Amino acid ABC transporter, ATP-binding protein, putative (SAOUHSC_02744), Staphylococcus aureus

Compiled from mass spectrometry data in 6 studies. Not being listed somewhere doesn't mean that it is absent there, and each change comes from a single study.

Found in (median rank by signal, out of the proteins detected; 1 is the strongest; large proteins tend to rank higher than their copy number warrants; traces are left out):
• cultured cells; rank 760 of 1600 (4 studies, 690 to 1100)

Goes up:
• A549 cell infection environment vs TSB medium, in ciprofloxacin-resistant Staphylococcus aureus (strain NCTC 8325 background): 5.8x (n=3)
• A549 cell infection environment vs TSB medium, in ciprofloxacin-sensitive Staphylococcus aureus (strain NCTC 8325 background): 14x (n=3)
• ciprofloxacin-resistant vs ciprofloxacin-sensitive strain, both in TSB medium, in ciprofloxacin-resistant Staphylococcus aureus (strain NCTC 8325 background) vs ciprofloxacin-sensitive Staphylococcus aureus (strain NCTC 8325 background): 4.5x (n=3)
• 3.13 µM I16 vs DMSO, stationary phase, in Staphylococcus aureus NCTC 8325 cultures in stationary growth phase: 1.6x (n=3)

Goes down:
• monensin-resistant mutant 1 vs susceptible parent strain, in Staphylococcus aureus USA300 JE2 strains grown in Mueller-Hinton broth: 1.5x (n=2)
• monensin-resistant mutant 2 vs susceptible parent strain, in Staphylococcus aureus USA300 JE2 strains grown in Mueller-Hinton broth: 3.6x (n=2)
• monensin-resistant mutant 3 vs susceptible parent strain, in Staphylococcus aureus USA300 JE2 strains grown in Mueller-Hinton broth: 3.4x (n=2)
• monensin-resistant mutant 4 vs susceptible parent strain, in Staphylococcus aureus USA300 JE2 strains grown in Mueller-Hinton broth: 3.7x (n=2)